# Activating signal cointegrator 1 complex subunit 3 (CELE_Y54E2A.4) in Caenorhabditis elegans

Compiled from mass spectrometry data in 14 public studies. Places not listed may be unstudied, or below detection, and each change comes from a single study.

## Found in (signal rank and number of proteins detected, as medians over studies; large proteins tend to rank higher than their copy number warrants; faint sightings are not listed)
  young adult [rank 1600 of 5200 (2 studies, 650 to 2500)]
  whole animal [rank 1700 of 5500 (2 studies, 1400 to 2100)]
  larva [rank 2200 of 3300 (1 study)]
  whole organism [rank 2900 of 4800 (4 studies, 2200 to 3500)]
  whole body [rank 3100 of 5100 (2 studies, 2800 to 3400)]

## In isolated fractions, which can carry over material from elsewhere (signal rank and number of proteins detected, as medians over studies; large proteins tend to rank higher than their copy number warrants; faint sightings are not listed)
  whole animal, insoluble fraction [rank 990 of 3900 (1 study)]

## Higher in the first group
  whole daf-2(e1370) mutant Caenorhabditis elegans larvae; L3 larvae (exiting dauer) vs dauer larvae: 7.2× (n=3)
  insoluble protein aggregates from Caenorhabditis elegans; day 6 vs day 0, wild type: 1.8× (n=3)
  insoluble fraction of lysate from non-synchronized hsp-17 deletion Caenorhabditis elegans heated at 37 °C; added Sip1 vs no added chaperone: 5× (n=4)

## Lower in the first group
  whole adult C. elegans worms; daf-2(e1370) vs wild type, both at day 15 of adulthood: 6.2× (n=4)

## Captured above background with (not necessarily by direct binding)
  antiserum co-immunoprecipitations from lysate of mixed-stage Caenorhabditis elegans worms; Sip1 pull-down vs pre-immune serum control, at 20 °C: 2.8× (n=3)